Gpatch1 G patch domain-containing protein 1 in Mus musculus

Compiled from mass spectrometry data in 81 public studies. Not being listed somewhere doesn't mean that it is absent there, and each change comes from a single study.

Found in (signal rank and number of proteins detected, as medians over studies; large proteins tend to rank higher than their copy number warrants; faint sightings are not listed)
- MH22a cells [no. 1500 of 6300 (1 study)]
- MIN6 cells [no. 2100 of 8300 (1 study)]
- cortical neurons [no. 2900 of 8600 (1 study)]
- B cells [no. 2800 of 7000 (2 studies, 1500 to 4000)]
- naive CD4+ T cells [no. 2300 of 4500 (1 study)]
- CGR8 cells [no. 2800 of 6000 (1 study)]
- B16-F10 cells [no. 3400 of 7400 (1 study)]
- E0771 cells [no. 3100 of 6000 (1 study)]
- Neuro-2a cells [no. 3400 of 7200 (2 studies, 2900 to 3900)]
- mast cells [no. 3300 of 6600 (1 study)]
- microglia [no. 3500 of 7000 (3 studies, 2000 to 4700)]
- activated B cells [no. 3800 of 7800 (2 studies, 3600 to 3900)]
- colon epithelium (Mus musculus with Citrobacter rodentium) [no. 3400 of 6300 (1 study)]
- spermatocytes [no. 3700 of 7000 (1 study)]
- immortalized bone marrow-derived macrophages [no. 3100 of 5100 (1 study)]
- round spermatids [no. 3800 of 7000 (1 study)]
- embryonic stem cells [no. 3800 of 7000 (8 studies, middle half 3300 to 4000)]
- CD4+ T cells [no. 3900 of 7100 (3 studies, 3700 to 4900)]
- ML-1 cells [no. 3900 of 7000 (1 study)]
- blood progenitor cells [no. 4300 of 8300 (1 study)]
- hepatoma cells [no. 4400 of 8600 (1 study)]
- heart [no. 3400 of 4900 (1 study)]
- lymph node T cells [no. 4100 of 7000 (1 study)]
- pluripotent stem cells [no. 4100 of 7000 (1 study)]
- spleen [no. 4300 of 7300 (2 studies, 2800 to 5800)]
- CD8+ T cells [no. 4300 of 7100 (5 studies, 3400 to 5500)]
- spermatogonia [no. 4400 of 7300 (1 study)]
- colon epithelial cells [no. 4400 of 7300 (2 studies, 4200 to 4500)]
- intestinal epithelial cells [no. 4600 of 7300 (1 study)]
- T cells [no. 4400 of 6800 (2 studies, 3900 to 4900)]
- liver [no. 4500 of 6900 (6 studies, 2600 to 6000)]
- Hepa 1-6 cells [no. 4700 of 7800 (1 study)]
- posterior presomitic mesoderm [no. 4900 of 7800 (1 study)]
- glomeruli [no. 5500 of 9700 (1 study)]
- pancreatic cancer cells [no. 4800 of 7100 (1 study)]
- bone marrow-derived macrophages [no. 4700 of 7000 (2 studies, 4000 to 5500)]
- kidney [no. 5900 of 11000 (1 study)]
- Th2 cells [no. 4800 of 7200 (2 studies, 4600 to 5100)]
- ovary [no. 5200 of 7900 (1 study)]
- somites [no. 5300 of 7800 (1 study)]
- brain [no. 6000 of 10000 (2 studies, 5700 to 6400)]
- IMG microglial cells [no. 5300 of 7700 (2 studies, 5100 to 5500)]
- fibroblasts [no. 5400 of 7900 (1 study)]
- retina [no. 5300 of 7700 (1 study)]
- kidney glomerulus [no. 5700 of 8800 (1 study)]
- testis [no. 6000 of 9600 (2 studies, 5800 to 6200)]

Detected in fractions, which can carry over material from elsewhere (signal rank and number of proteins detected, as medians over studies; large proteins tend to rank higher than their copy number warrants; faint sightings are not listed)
- pluripotent stem cells, chromatin [no. 970 of 5600 (1 study)]
- embryonic stem cells, chromatin [no. 890 of 4200 (3 studies, 700 to 1600)]
- embryonic stem cells, nucleus [no. 1600 of 6700 (1 study)]

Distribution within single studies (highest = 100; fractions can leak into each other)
- fractions of neural stem cells: nucleus 100, whole 43, cytosol 38

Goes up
- DSS colitis day 10 vs healthy, in decellularized extracellular matrix of colon from mice: 1.7× (n=5)
- CRM12 C. rodentium-attached cells (6 dpi) vs uninfected, in EpCAM+ colonic epithelial cells sorted from distal colon of C57BL/6 mice: 1.3× (n=3)
- wild-type Citrobacter rodentium infection vs uninfected, in intestinal epithelial cells isolated from the colon of mice: 1.4× (n=2)
- IgE and IL-4 vs untreated, in cultured primary mouse mast cells: 1.5× (n=4)

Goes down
- activated vs naive, in primary B cells from mouse lymph nodes: 1.7× (n=3)
- TLR9 ligand added vs none, in wild-type B cells stimulated with anti-IgM and anti-CD40, in splenic CD23+ B cells from mice, purified and stimulated in vitro: 1.3× (n=4)
- TLR9 ligand added vs none, in Rock1 knockout B cells stimulated with anti-IgM and anti-CD40, in splenic CD23+ B cells from mice, purified and stimulated in vitro: 1.4× (n=4)
- epiblast-like cells (48 h differentiation) vs naive embryonic stem cells, both wild type, in epiblast-like cells differentiated for 48 h from mouse J1 embryonic stem cells vs naive mouse J1 embryonic stem cells cultured in 2i/LIF: 2.3× (n=3)
- 24 h 2D culture of primary hepatocytes vs whole liver, in primary hepatocytes isolated from liver of adult male C57BL/6NTac mice and 2D-cultured vs liver of adult male C57BL/6NTac mice: 2.5× (n=8)
- 4 weeks vs 1 week of age, in spleen of C57BL/6J mice: 1.7× (n=10)

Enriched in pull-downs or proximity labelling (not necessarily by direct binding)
- full-length ZFP57-TurboID pull-down vs TurboID alone, in streptavidin pull-downs of biotinylated proteins from nuclei of mouse embryonic stem cells: 7.1× (n=4)
- biotin-labelled p300 proximity pull-down vs no-biotin control, in streptavidin pull-downs from mouse embryonic stem cells expressing a p300 proximity-labelling fusion: quantified only in Plus biotin (n=6)
- mTurbo-RBM7 (10 min biotin) vs untagged cells (10 min biotin), in streptavidin pull-downs from mouse embryonic stem cells: quantified only in RBM7 10 min (n=3)
- biotin-labelled p300 proximity pull-down vs no-biotin control, in streptavidin pull-downs from mouse gastruloids expressing a p300 proximity-labelling fusion: quantified only in Plus biotin (n=3)

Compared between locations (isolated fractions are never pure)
- nucleus vs whole cell input, in mouse neural stem cells: 2.3× higher (n=4)
- nucleus vs cytosol, in mouse neural stem cells: 2.6× higher (n=4)

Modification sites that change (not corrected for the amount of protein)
- S6 and/or S8 phosphorylation (Q9DBM1): MEK inhibitor vs DMSO, in mouse Ba/F3 pro-B cells expressing JAK2 V617F: 1.9× higher (n=4)
- S6 and/or S8 phosphorylation (Q9DBM1): Ybx1 shRNA knockdown vs non-targeting shRNA, in mouse Ba/F3 pro-B cells expressing JAK2 V617F: 2.4× higher (n=4)